== Homo sapiens RSF1 (Remodeling and spacing factor 1) (entries 1 to 241 of 724) ==

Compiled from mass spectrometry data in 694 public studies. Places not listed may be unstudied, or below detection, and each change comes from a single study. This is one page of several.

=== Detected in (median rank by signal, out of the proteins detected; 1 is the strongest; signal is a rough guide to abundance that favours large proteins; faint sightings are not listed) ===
  cardiac organoids [#120 of 3700 (1 study)]
  KBM-7 cells [#250 of 7500 (1 study)]
  iPSC-derived neural cells [#330 of 8300 (1 study)]
  embryoid bodies [#420 of 7200 (1 study)]
  germinal vesicle oocytes [#400 of 6000 (1 study)]
  iPSC-derived retinal pigment epithelium [#450 of 7600 (1 study)]
  iPSC-derived neuronal cells [#470 of 7600 (1 study)]
  TT cells [#490 of 8100 (1 study)]
  RC-K8 cells [#530 of 7800 (1 study)]
  cultured breast cell line [#530 of 6900 (1 study)]
  BT-20 cells [#610 of 8100 (1 study)]
  NALM-6 cells [#630 of 8100 (1 study)]
  MAST109 cells [#670 of 8700 (1 study)]
  Mast97 cells [#670 of 8700 (1 study)]
  HEL cells [#540 of 5500 (1 study)]
  NIH:OVCAR-3 cells [#520 of 4900 (1 study)]
  2-cell embryo [#590 of 6100 (1 study)]
  LM2 cells [#650 of 7400 (1 study)]
  JJN-3 cells [#710 of 8400 (1 study)]
  K029A cells [#690 of 6600 (1 study)]
  fibroblasts (Homo sapiens with Murine respirovirus) [#740 of 7300 (1 study)]
  ovarian clear cell carcinoma cells [#690 of 6100 (1 study)]
  blastocyst [#670 of 5800 (1 study)]
  OVCAR-3 cells [#760 of 7300 (3 studies, 340 to 1700)]
  proximal tubular epithelial cells [#710 of 6400 (1 study)]
  KCNR cells [#890 of 8700 (1 study)]
  ABC-1 cells [#560 of 3300 (1 study)]
  N/TERT-1 keratinocytes [#840 of 6900 (1 study)]
  SK-N-BE(2) cells [#750 of 5600 (1 study)]
  iPSC-derived midbrain progenitor cells [#830 of 6700 (1 study)]
  HFFF2 cells (Homo sapiens with Human betaherpesvirus 5) [#870 of 6800 (1 study)]
  KYSE-270 cells [#960 of 8300 (1 study)]
  D283 Med cells [#1000 of 9600 (1 study)]
  ARPE-19 cells [#970 of 8300 (1 study)]
  OCI-Ly1 cells [#950 of 7900 (1 study)]
  SU.86.86 cells [#990 of 7900 (1 study)]
  lentoid bodies [#1100 of 8700 (1 study)]
  fibroblasts (Homo sapiens with Human betaherpesvirus 5) [#940 of 6900 (1 study)]
  renal proximal tubular epithelial cells [#1000 of 7500 (1 study)]
  renal proximal tubular epithelial cells (Homo sapiens with BK polyomavirus) [#1000 of 7500 (1 study)]
  urothelial cells [#1000 of 7500 (1 study)]
  SK-N-BE(2) cells (Homo sapiens with Human alphaherpesvirus 3) [#900 of 5600 (1 study)]
  urothelial cells (Homo sapiens with BK polyomavirus) [#1000 of 7500 (1 study)]
  iPSC-derived cardioids [#830 of 4600 (1 study)]
  TIG-3 cells [#1000 of 6700 (1 study)]
  embryonic stem cells [#1100 of 7100 (6 studies, 490 to 3200)]
  cancer cell lines [#1100 of 6900 (2 studies, 1000 to 1100)]
  T2 cells [#890 of 4700 (1 study)]
  NCI-H929 cells [#1200 of 8500 (1 study)]
  1BR3-hTERT cells [#1100 of 7400 (1 study)]
  COR-L24 cells [#1200 of 8500 (1 study)]
  HaCaT cells (Homo sapiens with Human alphaherpesvirus 1) [#1000 of 5800 (1 study)]
  kidney tubular epithelial cells [#1300 of 9200 (1 study)]
  PEO1 cells [#1100 of 6300 (1 study)]
  OVCAR-8 cells [#1100 of 6300 (2 studies, 860 to 1400)]
  CHME3 cells [#860 of 3800 (1 study)]
  cervical squamous cell carcinoma cells [#1100 of 6300 (1 study)]
  HFFF2 cells [#1200 of 6700 (1 study)]
  neuroblastoma cells [#900 of 3800 (1 study)]
  NCM460 cells [#530 of 1300 (1 study)]
  Hs 578T cells [#1100 of 5600 (2 studies, 940 to 1300)]
  high-grade glioma [#1000 of 4600 (1 study)]
  451Lu cells [#930 of 4000 (1 study)]
  HT-1080 cells [#1400 of 8500 (2 studies, 1300 to 1500)]
  T-ALL cells [#1000 of 4800 (2 studies, 790 to 1300)]
  iPSC-derived astrocytes (Homo sapiens with JC polyomavirus) [#1300 of 7600 (1 study)]
  LNCaP AI cells [#1300 of 6700 (1 study)]
  HFFF-TERT fibroblasts (Homo sapiens with Vaccinia virus) [#1300 of 6900 (2 studies, 900 to 1700)]
  HFFF-TERT fibroblasts [#1300 of 6900 (2 studies, 890 to 1700)]
  HEK293T cells (Homo sapiens with Severe acute respiratory syndrome coronavirus 2) [#1100 of 5200 (1 study)]
  JeKo-1 cells [#1200 of 5500 (1 study)]
  MCF7 and T47D cells [#1400 of 7400 (1 study)]
  Ewing sarcoma xenograft tumors (Homo sapiens with Mus musculus) [#1200 of 5600 (1 study)]
  TEX cells [#1300 of 6800 (1 study)]
  NCI-H1568 cells [#1300 of 7200 (1 study)]
  HFFF-TERT fibroblasts (Homo sapiens with Human betaherpesvirus 5) [#1400 of 7000 (2 studies, 1000 to 1700)]
  foreskin fibroblasts [#1400 of 7200 (1 study)]
  naive pluripotent stem cells [#1100 of 4300 (1 study)]
  stem cell-derived cerebral organoids [#1300 of 5600 (1 study)]
  MEL202 R625G-DEG cells [#1500 of 7900 (1 study)]
  Caco-2 cells (Homo sapiens with Severe acute respiratory syndrome coronavirus 2) [#1200 of 5100 (4 studies, 770 to 1500)]
  Calu-3 cells (Homo sapiens with Severe acute respiratory syndrome coronavirus 2) [#1500 of 7400 (3 studies, 1200 to 3900)]
  HMC3 cells [#1600 of 8100 (2 studies, 1500 to 1600)]
  HFFF-TERT fibroblasts (Homo sapiens with human cytomegalovirus) [#1300 of 5800 (1 study)]
  CD34+ hematopoietic stem/progenitor cells [#1500 of 7000 (1 study)]
  SW1990 cells [#1500 of 7000 (1 study)]
  SH-SY5Y cells [#1500 of 7300 (14 studies, middle half 1000 to 2100)]
  KG-1a cells [#1400 of 6000 (1 study)]
  A549 cells (Homo sapiens with Simian adenovirus Y25 with Severe acute respiratory syndrome coronavirus 2) [#1400 of 6400 (1 study)]
  SNU-C5 cells (Homo sapiens with Escherichia coli) [#1700 of 9100 (1 study)]
  SEM cells [#1700 of 8100 (1 study)]
  SET-2 cells [#1400 of 5900 (1 study)]
  prostate tumor orthograft (Homo sapiens with Mus musculus) [#1000 of 3100 (1 study)]
  NBL-S cells [#1200 of 3900 (1 study)]
  OV231 cells [#1600 of 7200 (1 study)]
  CD34+ bone marrow cells [#1200 of 4100 (1 study)]
  SNU-C5 cells [#1700 of 8000 (1 study)]
  Flp-In 293 cells [#1700 of 7700 (1 study)]
  fibroblasts [#1700 of 7300 (3 studies, 740 to 2300)]
  Flp-In T-REx 293 cells [#1800 of 8300 (1 study)]
  NT2-D1 cells [#1400 of 4800 (1 study)]
  neural progenitor cells [#1700 of 7300 (3 studies, 1400 to 1800)]
  double-positive cells [#1500 of 5800 (1 study)]
  fibroblasts (Homo sapiens with human cytomegalovirus) [#1600 of 6600 (1 study)]
  HAP1 cells [#1700 of 7000 (12 studies, middle half 1300 to 3000)]
  neurons [#1600 of 5800 (1 study)]
  ERα-CALUX cells [#1400 of 4700 (1 study)]
  NB1 cells [#1900 of 8300 (2 studies, 720 to 3100)]
  U2OS cells [#1600 of 5900 (12 studies, middle half 1100 to 2400)]
  Huh7 cells (Homo sapiens with MERS coronavirus) [#1700 of 6900 (1 study)]
  induced pluripotent stem cells [#1800 of 7500 (16 studies, middle half 1600 to 2300)]
  acute myeloid leukemia cells [#1400 of 4300 (1 study)]
  RH36 cells [#1400 of 4300 (1 study)]
  SW480 and SW620 cells [#1300 of 3700 (1 study)]
  HLE-B3 cells [#1500 of 4600 (1 study)]
  tumor [#1700 of 6200 (1 study)]
  A1847 cells [#1400 of 4400 (1 study)]
  ventricular zone [#1100 of 2600 (1 study)]
  QBI-293 cells [#1900 of 7000 (1 study)]
  prostate cancer cells [#2000 of 8400 (2 studies, 1600 to 2500)]
  293T cells [#2000 of 7600 (1 study)]
  mammary xenograft tumor (Homo sapiens with Mus musculus) [#2100 of 8300 (1 study)]
  Caco-2 cells [#1800 of 6000 (4 studies, 1200 to 3500)]
  293T cells (Homo sapiens with Severe acute respiratory syndrome coronavirus 2) [#2000 of 7600 (1 study)]
  cerebral organoids [#1800 of 6100 (7 studies, 1000 to 2800)]
  MDA-MB-468 cells [#1700 of 5600 (5 studies, 1200 to 2200)]
  midbrain organoids [#1600 of 4400 (2 studies, 620 to 2500)]
  iPSC-derived neural stem cells [#920 of 1500 (1 study)]
  MRC-5 cells (Homo sapiens with Simian adenovirus Y25 with Severe acute respiratory syndrome coronavirus 2) [#1800 of 5900 (1 study)]
  PC-3 cells [#2100 of 7500 (5 studies, 1600 to 3900)]
  GP2d cells [#1900 of 6200 (1 study)]
  SK-N-SH cells (Homo sapiens with Severe acute respiratory syndrome coronavirus 2) [#1600 of 4600 (1 study)]
  ME-1 cells [#1800 of 5800 (1 study)]
  BT-549 cells [#2000 of 7000 (3 studies, 1600 to 2900)]
  cortical organoids [#1800 of 5400 (2 studies, 950 to 2600)]
  choroid plexus organoids [#1900 of 6300 (1 study)]
  peripheral blood leukemia cells [#1800 of 5600 (3 studies, 1500 to 2100)]
  iPSC-derived cardiac cells [#2000 of 6800 (1 study)]
  kidney organoids [#1500 of 3800 (2 studies, 720 to 2300)]
  neural stem cell spheroids [#1300 of 2600 (1 study)]
  HEL92.1.7 cells [#1900 of 5800 (1 study)]
  NT2 cells [#2000 of 6100 (2 studies, 1400 to 2500)]
  pericytes (Homo sapiens with Severe acute respiratory syndrome coronavirus 2) [#2000 of 6500 (1 study)]
  iPSC-derived cardiomyocytes [#1900 of 6000 (3 studies, 1900 to 2600)]
  Merkel cell carcinoma xenograft tumor (Homo sapiens with Mus musculus) [#2600 of 11000 (1 study)]
  pancreatic neuroendocrine neoplasm [#2100 of 7000 (1 study)]
  MOLT-4 cells [#1900 of 5600 (2 studies, 1700 to 2100)]
  pancreatic cancer cells [#2000 of 6300 (3 studies, 1200 to 3300)]
  peripheral blood AML blasts [#1900 of 5500 (1 study)]
  astrocytes (Homo sapiens with Human immunodeficiency virus 1 with Severe acute respiratory syndrome coronavirus 2) [#1900 of 5600 (1 study)]
  pluripotent stem cell-derived neurons [#1600 of 4100 (1 study)]
  astrocytes (Homo sapiens with Severe acute respiratory syndrome coronavirus 2) [#1900 of 5600 (1 study)]
  THP-1 macrophages (Homo sapiens with Vaccinia virus) [#2200 of 7200 (1 study)]
  NB4 cells [#2000 of 6000 (1 study)]
  retinal pigment epithelium [#2200 of 7100 (1 study)]
  telencephalic organoids [#2000 of 5900 (1 study)]
  medulloblastoma [#2300 of 7700 (2 studies, 1400 to 3200)]
  RCC4 cells [#2100 of 6300 (1 study)]
  Ramos cells [#2100 of 6600 (3 studies, 1700 to 4200)]
  MCF7 cells [#2100 of 6100 (18 studies, middle half 800 to 2900)]
  iPSC-derived macrophages [#2500 of 9100 (1 study)]
  VM-Cub-1 cells [#1300 of 2400 (1 study)]
  WaGa cells (Homo sapiens with Merkel cell polyomavirus) [#1700 of 4200 (1 study)]
  HEK293T cells [#2000 of 5700 (26 studies, middle half 1600 to 3000)]
  hESC-derived organoids [#2300 of 7200 (1 study)]
  gastric cancer cell lines [#2300 of 7500 (1 study)]
  HPAC cells [#2100 of 6100 (1 study)]
  SK-N-SH cells [#1500 of 3300 (1 study)]
  MRC-5 cells [#2100 of 5900 (1 study)]
  astrocytes [#2000 of 5600 (1 study)]
  iPS cells [#1700 of 3800 (4 studies, 1500 to 2800)]
  Ewing sarcoma cells [#2300 of 7300 (1 study)]
  VCaP cells [#2200 of 6300 (2 studies, 1300 to 3000)]
  iPSC-derived neurons [#2200 of 6800 (6 studies, 750 to 3500)]
  pericytes (Homo sapiens with Human immunodeficiency virus 1 with Severe acute respiratory syndrome coronavirus 2) [#2200 of 6500 (1 study)]
  U1 cells (Homo sapiens with Human immunodeficiency virus 1) [#2200 of 6400 (1 study)]
  SNU-423 cells [#2200 of 6600 (1 study)]
  MM.1S cells [#2300 of 6800 (5 studies, 1000 to 4600)]
  mesenchymal stem cells [#2200 of 6300 (3 studies, 810 to 2200)]
  NLF cells [#1600 of 3600 (1 study)]
  HCT116 cells [#2300 of 6700 (16 studies, middle half 1700 to 3000)]
  LNCaP cells [#2200 of 6300 (3 studies, 1900 to 4900)]
  EBC-1 cells [#2000 of 5000 (2 studies, 1800 to 2100)]
  synovial membrane [#2300 of 7000 (1 study)]
  LP-1 cells [#2500 of 8100 (1 study)]
  breast [#2100 of 5900 (1 study)]
  SW620 cells [#2000 of 5000 (4 studies, 1400 to 3500)]
  A673 cells [#2200 of 5900 (2 studies, 2000 to 2300)]
  MDA-MB-231 cells [#2100 of 5700 (22 studies, middle half 1800 to 2600)]
  MDA-MB-231-LM2 cells [#2100 of 5600 (1 study)]
  U937 cells [#2200 of 6100 (4 studies, 740 to 2900)]
  HaCaT cells [#2400 of 7100 (4 studies, 1100 to 4000)]
  cultured cancer cells [#2600 of 8300 (1 study)]
  RS4;11 cells [#2200 of 5800 (1 study)]
  UT-7 cells [#2200 of 5900 (1 study)]
  GAMG cells [#2400 of 7000 (2 studies, 2300 to 2500)]
  RKO cells [#2200 of 5900 (7 studies, 400 to 2700)]
  cortical plate [#1500 of 2600 (1 study)]
  mesangial cells [#2400 of 6800 (1 study)]
  HSMM-C3 cells [#1900 of 4100 (1 study)]
  Hep3B2.1-7 cells [#2400 of 6600 (1 study)]
  DAOY cells [#2400 of 7000 (1 study)]
  H9 embryonic stem cells [#2000 of 4600 (1 study)]
  iPSC-derived microglia [#2300 of 6500 (1 study)]
  iPSC-derived podocytes [#1700 of 3400 (1 study)]
  Calu-3 cells [#2500 of 7400 (2 studies, 1200 to 3900)]
  SK-N-SH cells (Homo sapiens with Japanese encephalitis virus) [#1700 of 3200 (1 study)]
  A549 cells (Homo sapiens with Human adenovirus C serotype 5) [#2200 of 5600 (1 study)]
  dermal microvascular endothelial cells [#2400 of 6700 (2 studies, 1600 to 3300)]
  induced neurons [#2600 of 7600 (3 studies, 1500 to 2800)]
  22Rv1 cells [#2200 of 5600 (4 studies, 1500 to 3900)]
  Ishikawa cells [#2500 of 6800 (1 study)]
  soleus muscle [#2300 of 5800 (1 study)]
  H441 cells [#2600 of 7600 (3 studies, 690 to 3000)]
  skin tumor [#2400 of 6500 (1 study)]
  MIA PaCa-2 cells [#2400 of 6100 (7 studies, 1700 to 3800)]
  PL-21 cells [#2300 of 5700 (1 study)]
  Panc-1 cells [#2500 of 6600 (5 studies, 1300 to 3500)]
  HK-2 cells (Homo sapiens with Severe acute respiratory syndrome coronavirus 2) [#2000 of 4300 (1 study)]
  H460 cells [#2500 of 6500 (1 study)]
  BxPC-3 cells [#1800 of 3400 (2 studies)]
  SNU-387 cells [#2400 of 6300 (2 studies, 780 to 4100)]
  LN-229 cells [#1600 of 2900 (1 study)]
  LS1034 cells [#2700 of 7900 (1 study)]
  SKM-1 cells [#2400 of 6000 (1 study)]
  HEK293 cells [#2600 of 6900 (31 studies, middle half 2000 to 3500)]
  Huh7 cells (Homo sapiens with Severe acute respiratory syndrome coronavirus 2) [#2400 of 5900 (2 studies, 2200 to 2600)]
  testis [#2400 of 5700 (1 study)]
  SK-N-SH cells (Homo sapiens with West Nile virus) [#1800 of 3200 (1 study)]
  Mono-Mac-6 cells [#2400 of 6000 (1 study)]
  hTERT RPE-1 cells [#2600 of 7100 (3 studies, 1700 to 3100)]
  pericytes [#2500 of 6500 (1 study)]
  LS180 cells [#3300 of 11000 (1 study)]
  Huh7 cells (Homo sapiens with SARS coronavirus) [#2500 of 6500 (1 study)]
  LOUCY cells [#1900 of 3600 (1 study)]
  1321N1 cells [#3300 of 11000 (1 study)]
  MM6 cells [#2400 of 5900 (1 study)]
  DKFZ-BT40 cells [#2400 of 5600 (1 study)]
  A549 cells [#2600 of 6700 (18 studies, middle half 1800 to 3200)]
  myotubes [#2200 of 4800 (1 study)]
  Huh7 cells [#2700 of 7400 (9 studies, middle half 2200 to 3800)]